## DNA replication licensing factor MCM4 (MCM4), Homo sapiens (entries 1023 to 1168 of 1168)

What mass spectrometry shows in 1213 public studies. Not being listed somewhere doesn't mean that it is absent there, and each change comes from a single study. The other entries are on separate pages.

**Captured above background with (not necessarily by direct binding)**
BioID proximity-labeling pull-downs from human Flp-In T-REx 293 cells | BirA-ADAR1 p110 EAA mutant vs BirA-GFP, untreated | quantified only in p110 EAA untreated (n=3)
anti-DDX5 immunoprecipitates from human HCT116 cells | DDX5 IP vs IgG IP, SINV-infected | quantified only in SINV DDX5 (n=3)
nascent DNA iPOND pull-downs from human HCT116 cells | EdU-biotin nascent DNA pull-down vs no biotin-azide control | quantified only in untreated (n=3)
Strep-Tactin pull-downs from human HEK293 Flp-In T-REx cells stably expressing Strep-HA tagged bait proteins | PP1alpha pull-down vs GFP alone | 3.3-fold (n=3)
streptavidin pull-downs of probe-labeled proteins from HEK293 cell lysate | 10 µM P4:30 probe vs DMSO without probe | 2.2-fold (n=4, technical repeats)
streptavidin pull-downs of APEX-ABCC4 proximity labeling in ABCC4-knockout HEK293 cells | APEX-ABCC4 vs knockout cells without APEX construct, DMSO-treated | quantified only in ABCC4 DMSO (n=2)
streptavidin pull-downs of probe-labelled HEK293 cell lysate | alkyne probe ABP816 pull-down vs DMSO | 2-fold (n=3)
anti-FLAG pull-downs from human HEK-293 cells | full-length MAGOH pull-down vs anti-FLAG control | quantified only in MAGOH full length (n=3)
anti-FLAG pull-downs from human HEK-293 cells | MAGOH-Δ37 pull-down vs anti-FLAG control | quantified only in MAGOH-Δ37 (n=3)
anti-HA immunoprecipitates from human HEK293 Flp-In T-REx FAM136A knockout cells grown on glucose | HA-CCDC127 pull-down vs mock, both in FAM136A knockout cells | 2.6-fold (n=4)
immunoprecipitates from RIPK2-knockout human HEK293T cells transfected with RIPK2 constructs | anti-FLAG pull-down of 3xFLAG-RIPK2 vs IgG control pull-down | 4.6-fold (n=4)
anti-GFP chromatin pull-downs from human HEK293T cells with doxycycline-induced GFP-tagged protein | ZBTB11-GFP pull-down vs GFP alone | quantified only in ZBTB11-GFP (n=2)
anti-GFP chromatin pull-downs from human HEK293T cells with doxycycline-induced GFP-tagged protein | ZBTB7A-GFP pull-down vs GFP alone | quantified only in ZBTB7A-GFP (n=2)
anti-GFP pull-downs from human HEK293T cells transiently expressing GFP-fusion proteins | GFP-TRIB3 pull-down vs GFP alone | 6.6-fold (n=3)
anti-GFP pull-downs from human HEK293T cells transiently expressing GFP-fusion proteins | GFP-TRIB3 N-terminal deletion pull-down vs GFP alone | 8.4-fold (n=3)
anti-GFP pull-downs from human HEK293T cells transiently expressing GFP-fusion proteins | GFP-TRIB3 C-terminal deletion pull-down vs GFP alone | 10-fold (n=3)
anti-HA pull-downs from human HEK293T cells | HA-NS1 (F103/M106, G184) pull-down vs untransfected control | 4.7-fold (n=4)
anti-HA pull-downs from human HEK293T AIFM1 knockout cells | AIFM1-HA pull-down vs mock | 7.4-fold (n=4)
streptavidin pull-downs of biotinylated proteins from live human HEK293T cells expressing APEX2 constructs | APEX2-lamin A fusion vs free APEX2 | 2-fold (n=4)
native mononucleosome chromatin immunoprecipitates from human HEK293T cells | VPS72 antibody IP vs GFP antibody IP | 12-fold (n=2)
streptavidin pull-downs with biotinylated monobodies from human K562 cell lysate | AS25 monobody pull-down vs HA4 Y87A control monobody pull-down | 5-fold (n=3)
anti-Flag BAR pull-downs from human MCF7-Tet-Off cells with inducible ERα-Flag | ERα-Flag BAR without doxycycline vs with doxycycline (ERα-Flag silenced) | 2.7-fold (n=3)
chromatin RIME pull-downs from human NALM6 B-cell acute lymphoblastic leukemia cells | anti-GR pull-down vs rabbit IgG pull-down, vehicle-treated cells | quantified only in GR vehicle (n=3)
streptavidin-type (NeutrAvidin) enrichment of probe-labelled proteins from human SJSA-1 cells | OB-b3 probe vs parent compound OB-b alone | quantified only in probe (n=4)
anti-HA pull-downs from human SK-N-BE2 neuroblastoma cells expressing HA-tagged proteins | HA-NPHP4 wild-type pull-down vs HA-GFP alone | 2.1-fold (n=4)
anti-GFP pull-downs from human U2OS (FRT) cells expressing GFP-tagged proteins | PARP1-GFP pull-down vs GFP alone, unirradiated | quantified only in PARP1 (n=4)
EdU-labelled nascent chromatin captured by iPOC from human U2OS cells | EdU-labelled nascent chromatin capture vs no-EdU control | 2.6-fold (n=6)
anti-telomere-factor ChIP pull-downs of crosslinked chromatin from human U2OS cells | TRF2 ChIP vs IgG ChIP | 3.8-fold (n=4)
anti-TRF2 ChIP from crosslinked human U2OS cells vs anti-IgG ChIP from crosslinked human U2OS cells | TRF2 ChIP vs IgG ChIP | 2.7-fold (n=4)
RIME chromatin pull-downs from human VCaP cells | SUMO2/3 pull-down vs IgG control pull-down, vehicle-treated | 33-fold (n=3)
RIME chromatin pull-downs from human VCaP cells | AR pull-down vs normal rabbit serum control pull-down, both with DHT for 2 h | 17-fold (n=3)

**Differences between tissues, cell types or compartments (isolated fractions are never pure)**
Homo sapiens | embryonal carcinoma cells vs foreskin fibroblasts | 21-fold higher (n=3)
archival FFPE triple-negative breast cancer tissue, laser-microdissected cellular neighborhoods | immune-enriched vs tumor-enriched cellular neighborhood | 2.7-fold lower (n=4)
Homo sapiens | cancer-associated fibroblasts vs cancer cell lines | 3-fold lower (n=3)
FACS-sorted cells from human cerebral organoids carrying a DCX-YFP reporter | DCX-YFP high vs DCX-YFP negative cells, time point 1 | 8.7-fold lower (n=3)
microdissected layers of human developing neocortex | cortical plate vs ventricular zone | 35-fold lower (n=4, technical repeats)
Homo sapiens cultured cells | nucleus vs cytoplasm in mock-infected cells | 3.6-fold higher (n=4)
conditioned medium of human DiFi colorectal cancer cells | exomeres vs extracellular vesicle pellet, 2D culture | 2.2-fold lower (n=3)
conditioned medium of human DiFi colorectal cancer cells | supermeres vs extracellular vesicle pellet, 2D culture | 6.5-fold lower (n=3)
conditioned medium of human DiFi colorectal cancer cells | exomeres vs extracellular vesicle pellet, 3D culture | quantified only in EV pellet 3D (n=3)
conditioned medium of human DiFi colorectal cancer cells | supermeres vs extracellular vesicle pellet, 3D culture | quantified only in EV pellet 3D (n=3)
Homo sapiens | embryonic stem cells vs foreskin fibroblasts | 27-fold higher (n=3)
laser-microdissected epithelial cells from human fallopian tube lesions and high-grade serous carcinoma | FOXJ1-positive vs FOXJ1-negative epithelium | 1.6-fold lower (n=25)
Homo sapiens | fibroblasts vs embryonic stem cells | 1.6-fold lower (n=3)
Homo sapiens | fibroblasts vs iPSCs | 2.7-fold lower (n=3)
Homo sapiens | foreskin fibroblasts vs H9 embryonic stem cells | 2.2-fold lower (n=3)
Homo sapiens | foreskin fibroblasts vs HS980 embryonic stem cells | 2.5-fold lower (n=3)
Homo sapiens foreskin fibroblasts | nuclear vs cytoplasmic fraction, mock-infected | 4.9-fold higher (n=3)
Homo sapiens HEK293F cells | nuclear fraction vs cytoplasmic fraction | 2.1-fold higher (n=4)
human HEK293T cells expressing cleavable epitope-tagged SEC61b | microsomes vs cell lysate | 1.4-fold lower (n=3)
Homo sapiens | HepG2 cells vs PH5CH hepatocytes | 2.4-fold lower (n=3)
Homo sapiens | HT-29 cells vs iPSCs | 1.4-fold lower (n=3)
Homo sapiens | HUVECs vs iPSCs | 9.4-fold lower (n=3)
Homo sapiens iPSC-derived cortical neurons | neurites vs somata, wild-type ZNF804A | 2.4-fold lower (n=5)
extracellular vesicles from conditioned medium of human Jurkat cells | 100,000 g pellet vs 10,000 g pellet | 1.6-fold lower (n=3)
Homo sapiens | KURAMOCHI vs OVSAHO cells | 2.5-fold higher (n=6)
sorted cells of the IDH1-mutant astrocytoma-derived line LGG275 after growth factor withdrawal | CD44-negative GLAST-negative oligodendrocyte-like cells vs CD44-positive GLAST-positive astrocyte-like cells | 1.7-fold higher (n=3)
Homo sapiens | low-density vs normal-density neutrophils, both from G-CSF-treated donors | 10-fold higher (n=6)
extracellular vesicles from human MDA-MB-231 breast cancer cells | MoVes vs small EVs | 5.1-fold lower (n=3)
human neural stem cells | nucleus vs whole cell input | 3-fold lower (n=4)
human neural stem cells | nucleus vs cytosol | 3.7-fold lower (n=4)
Homo sapiens | hSYN1::dTomato+ neurons vs SOX2::EGFP+ progenitors at day 40 | 4.1-fold lower (n=3)
Homo sapiens | hSYN1::dTomato+ neurons vs SOX2::EGFP+ progenitors at day 60 | 4.1-fold lower (n=3)
Homo sapiens | hSYN1::dTomato+ neurons vs SOX2::EGFP+ progenitors at day 90 | 3.6-fold lower (n=3)
Homo sapiens | hSYN1::dTomato+ neurons vs SOX2::EGFP+ progenitors at day 120 | 3.8-fold lower (n=3)
Homo sapiens | regulatory T cells vs conventional CD4+ T cells | 2.8-fold higher (n=3)
Homo sapiens cell surface | RS4;11 B-ALL cells vs EBV B lymphoblastoid cells | 1.8-fold lower (n=3)
Homo sapiens | SCC-25 cells vs HSC-6 cells | 1.6-fold lower (n=3)
human SW480 colorectal cancer cells | small membrane-bound remnants vs cell lysate | 17-fold lower (n=3)
human SW620 colorectal cancer cells | small membrane-bound remnants vs cell lysate | quantified only in SW620 lysate (n=3)
Homo sapiens trophectoderm stem cells | extruded nanovesicles vs whole cell lysate | 2.8-fold lower (n=5)

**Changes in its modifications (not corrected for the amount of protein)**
S105 phosphorylation (P33991): human PANC-1 pancreatic carcinoma cells | vvDD-IL2 vaccinia virus infection vs mock | 2.4-fold lower (n=4)
S120 phosphorylation (P33991): human 5637 bladder cancer cells | hypoxia and glucose deprivation vs normoxia and glucose-replete | quantified only in 5637 normoxia (n=3)
S120 phosphorylation (P33991): human BL-2 Burkitt lymphoma cells | 30 min anti-IgM stimulation vs unstimulated, both with DMSO solvent | 2.4-fold lower (n=2)
S120 phosphorylation (P33991): FACS-sorted erythroid cells from in vitro differentiation of human CD34+ hematopoietic stem and progenitor cells | orthochromatic stage vs polychromatophilic stage | 9.1-fold lower (n=4)
S120 phosphorylation (P33991): human NCI-H358 lung cancer cells | MRTX1257 (24 h) vs DMSO | 1.6-fold lower (n=4)
S120 phosphorylation (P33991): human foreskin fibroblast HFF-1 cells | monkeypox virus infection (12 h) vs mock | 2.5-fold lower (n=5)
S120 phosphorylation (P33991): human Jurkat T cells | activation for 15 min vs unstimulated | 2.1-fold lower (n=3)
S120 phosphorylation (P33991): human MIA PaCa-2 pancreatic cancer cells | MRTX1257 (24 h) vs DMSO | 2.9-fold lower (n=4)
S120 phosphorylation (P33991): human PANC-1 pancreatic carcinoma cells | vvDD-IL2 vaccinia virus infection vs mock | 2.5-fold lower (n=4)
S120 phosphorylation (P33991): human pancreatic ductal adenocarcinoma cells | copanlisib (24 h) vs vehicle control (24 h) | 2.4-fold lower (n=3)
S120 phosphorylation (P33991): human retinal pigment epithelial cells | USP7 inhibitor (2 h) vs untreated | 1.4-fold lower (n=3)
S120 phosphorylation (P33991): human retinal pigment epithelial cells | USP7 inhibitor (4 h) vs untreated | 1.8-fold lower (n=2)
S120 phosphorylation (P33991): human retinal pigment epithelial cells | okadaic acid vs untreated | 1.6-fold lower (n=3)
S120 phosphorylation (P33991): human pluripotent stem cells differentiating into cerebral organoids | 4 days vs 0 min of differentiation | 1.6-fold lower (n=4)
S120 phosphorylation (P33991): human pluripotent stem cells differentiating into cerebral organoids | 8 days vs 0 min of differentiation | 2.2-fold lower (n=4)
S120 phosphorylation (P33991): human SW-480 colorectal adenocarcinoma cells | LB-100 (4 µM, 12 h) vs untreated | 2.2-fold higher (n=4)
S120 phosphorylation (P33991): human SW837 colorectal cancer cells | MRTX1257 (24 h) vs DMSO | 1.8-fold lower (n=4)
S120 phosphorylation (P33991): CMAS knockout THP-1 macrophages stimulated with LPS | lipid-tethered Siglec-9 glycopolypeptide vs vehicle, both with LPS for 5 min | 1.5-fold lower (n=3)
S120 phosphorylation (P33991): human U251 glioblastoma cells | 10 µM ALGERNON (72 h) vs untreated | 1.7-fold higher (n=4)
S120 phosphorylation (P33991): human U2OS osteosarcoma cells | ionizing irradiation vs untreated, urea lysis | 2.5-fold lower (n=3)
S120 phosphorylation (P33991): human U2OS osteosarcoma cells | ionizing irradiation vs untreated, RNA-Bee lysis | 3.9-fold lower (n=3)
S131 phosphorylation (P33991): FACS-sorted erythroid cells from in vitro differentiation of human CD34+ hematopoietic stem and progenitor cells | orthochromatic stage vs polychromatophilic stage | 2.3-fold lower (n=4)
S131 phosphorylation (P33991): human NCI-H358 lung cancer cells | MRTX1257 (24 h) vs DMSO | 1.9-fold lower (n=4)
S131 phosphorylation (P33991): human MIA PaCa-2 pancreatic cancer cells | MRTX1257 (24 h) vs DMSO | 1.5-fold lower (n=4)
S131 phosphorylation (P33991): human OVCAR5 ovarian cancer cells | cisplatin for 24 h vs untreated, V5 control cells | 2.2-fold lower (n=4)
S131 phosphorylation (P33991): human OVCAR5 ovarian cancer cells | cisplatin for 24 h vs untreated, V5-CT45 cells | 2.5-fold lower (n=4)
S131 phosphorylation (P33991): human pluripotent stem cells differentiating into cerebral organoids | 8 days vs 0 min of differentiation | 1.7-fold lower (n=4)
S142 phosphorylation (P33991): FACS-sorted erythroid cells from in vitro differentiation of human CD34+ hematopoietic stem and progenitor cells | orthochromatic stage vs polychromatophilic stage | 5.7-fold lower (n=4)
S26 phosphorylation (P33991): human NCI-H358 lung cancer cells | MRTX1257 (24 h) vs DMSO | 1.6-fold lower (n=4)
S26 phosphorylation (P33991): human MIA PaCa-2 pancreatic cancer cells | MRTX1257 (24 h) vs DMSO | 1.7-fold lower (n=4)
S26 phosphorylation (P33991): human pancreatic ductal adenocarcinoma cells | copanlisib plus subasumstat (24 h) vs vehicle control (24 h) | 2.3-fold lower (n=3)
S26 phosphorylation (P33991): human RPE1 epithelial cells | DYRK1B-SFB overexpression (doxycycline, 36 h) vs DYRK1B control line | 1.5-fold lower (n=2)
S26 phosphorylation (P33991): human pluripotent stem cells differentiating into cerebral organoids | 8 days vs 0 min of differentiation | 1.5-fold lower (n=4)
S26 phosphorylation (P33991): human SW-480 colorectal adenocarcinoma cells | LB-100 (4 µM, 12 h) vs untreated | 2.5-fold higher (n=4)
S26 phosphorylation (P33991): human U251 glioblastoma cells | 10 µM ALGERNON (72 h) vs untreated | 2.1-fold higher (n=4)
S3 phosphorylation (P33991): human DLD-1 cells | 10% serum (10 min) vs untreated | 16-fold lower (n=4)
S3 phosphorylation (P33991): human HepG2 cells | 10% serum (10 min) vs untreated | 17-fold lower (n=4)
S3 phosphorylation (P33991): human Jurkat T cells | activation for 15 min vs unstimulated | 3.3-fold lower (n=3)
S3 phosphorylation (P33991): human Jurkat T cells | activation for 6 h vs unstimulated | 2.1-fold lower (n=3)
S3 phosphorylation (P33991): human MDA-MB-231 breast cancer cells | PPP1R9B knockout vs parental cells | 16-fold lower (n=3)
S3 phosphorylation (P33991): human MM.1S multiple myeloma cells | 18 nM carfilzomib (24 h) vs DMSO | 4.1-fold lower (n=3)
S3 phosphorylation (P33991): human MM.1S multiple myeloma cells | z-VAD-FMK added to carfilzomib vs carfilzomib alone | 1.7-fold lower (n=3)
S31 phosphorylation (P33991): human PANC-1 pancreatic carcinoma cells | vvDD-IL2 vaccinia virus infection vs mock | 1.4-fold lower (n=4)
S31 phosphorylation (P33991): human RPE-1 retinal pigment epithelial cells | DYRK1A(WT)-SFB overexpression vs parental | 6-fold lower (n=4)
S31 phosphorylation (P33991): human RPE-1 retinal pigment epithelial cells | kinase-dead DYRK1A(K188R)-SFB vs wild-type DYRK1A-SFB overexpression | 5.2-fold higher (n=4)
S31 phosphorylation (P33991): human pluripotent stem cells differentiating into cerebral organoids | 8 days vs 0 min of differentiation | 1.7-fold lower (n=4)
S31 and/or S32 phosphorylation (P33991): human SW-480 colorectal adenocarcinoma cells | LB-100 (4 µM, 12 h) vs untreated | 2.8-fold higher (n=4)
S32 phosphorylation (P33991): FACS-sorted erythroid cells from in vitro differentiation of human CD34+ hematopoietic stem and progenitor cells | orthochromatic stage vs polychromatophilic stage | 5.6-fold lower (n=4)
S32 phosphorylation (P33991): human PANC-1 pancreatic carcinoma cells | vvDD-IL2 vaccinia virus infection vs mock | 1.5-fold lower (n=4)
S32 phosphorylation (P33991): human pluripotent stem cells differentiating into cerebral organoids | 8 days vs 0 min of differentiation | 1.7-fold lower (n=4)
S326 phosphorylation (P33991): human BT-474 cells | 10% serum (10 min) vs untreated | 2.1-fold lower (n=4)
S326 phosphorylation (P33991): human cardiac myocytes (HCM) in culture | 10% serum (10 min) vs untreated | 2.4-fold lower (n=4)
T110 phosphorylation (P33991): human BL-2 Burkitt lymphoma cells | 30 min anti-IgM stimulation vs unstimulated, both with DMSO solvent | 2.4-fold lower (n=2)
T110 phosphorylation (P33991): human NCI-H358 lung cancer cells | MRTX1257 (24 h) vs DMSO | 1.8-fold lower (n=4)
T110 phosphorylation (P33991): human MIA PaCa-2 pancreatic cancer cells | MRTX1257 (24 h) vs DMSO | 2.9-fold lower (n=4)
T110 phosphorylation (P33991): human PANC-1 pancreatic carcinoma cells | vvDD-IL2 vaccinia virus infection vs mock | 2.2-fold lower (n=4)
T110 phosphorylation (P33991): human pluripotent stem cells differentiating into cerebral organoids | 4 days vs 0 min of differentiation | 1.9-fold lower (n=4)
T110 phosphorylation (P33991): human pluripotent stem cells differentiating into cerebral organoids | 8 days vs 0 min of differentiation | 2.6-fold lower (n=4)
T110 phosphorylation (P33991): human SW837 colorectal cancer cells | MRTX1257 (24 h) vs DMSO | 1.6-fold lower (n=4)
T110 phosphorylation (P33991): human SW837 colorectal cancer cells | MRTX1257 (72 h) vs DMSO | 1.5-fold lower (n=4)
T19 phosphorylation (P33991): human Jurkat T cells | activation for 18 h vs unstimulated | 2.4-fold lower (n=3)
T19 phosphorylation (P33991): human MIA PaCa-2 pancreatic cancer cells | MRTX1257 (24 h) vs DMSO | 2.4-fold lower (n=4)
T19 phosphorylation (P33991): human retinal pigment epithelial cells | okadaic acid vs untreated | 1.4-fold lower (n=3)
T19 phosphorylation (P33991): human RPE-1 retinal pigment epithelial cells | DYRK1A(WT)-SFB overexpression vs parental | 2.4-fold lower (n=4)
T19 phosphorylation (P33991): human RPE-1 retinal pigment epithelial cells | kinase-dead DYRK1A(K188R)-SFB vs wild-type DYRK1A-SFB overexpression | 2.7-fold higher (n=4)
T23 phosphorylation (P33991): human BL-2 Burkitt lymphoma cells | 30 min anti-IgM stimulation vs unstimulated, both with DMSO solvent | 2.1-fold lower (n=2)
T23 phosphorylation (P33991): human NCI-H358 lung cancer cells | MRTX1257 (24 h) vs DMSO | 1.8-fold lower (n=4)
T23 phosphorylation (P33991): human pluripotent stem cells differentiating into cerebral organoids | 4 days vs 0 min of differentiation | 1.8-fold lower (n=4)
T23 phosphorylation (P33991): human pluripotent stem cells differentiating into cerebral organoids | 8 days vs 0 min of differentiation | 2.2-fold lower (n=4)
T7 phosphorylation (P33991): human HaCaT cells | 10% serum (10 min) vs untreated | 23-fold lower (n=4)
T7 phosphorylation (P33991): human Jurkat T cells | activation for 15 min vs unstimulated | 1.8-fold lower (n=3)
T7 phosphorylation (P33991): human Jurkat T cells | activation for 6 h vs unstimulated | 15-fold lower (n=3)
T7 phosphorylation (P33991): human retinal pigment epithelial cells | okadaic acid vs untreated | 1.5-fold lower (n=3)
T7 phosphorylation (P33991): human SU-DHL-4 cells | additional 10% serum (10 min) vs untreated | 89-fold higher (n=4)
T7 phosphorylation (P33991): human SW-480 colorectal adenocarcinoma cells | LB-100 (4 µM, 12 h) vs untreated | 3.2-fold higher (n=4)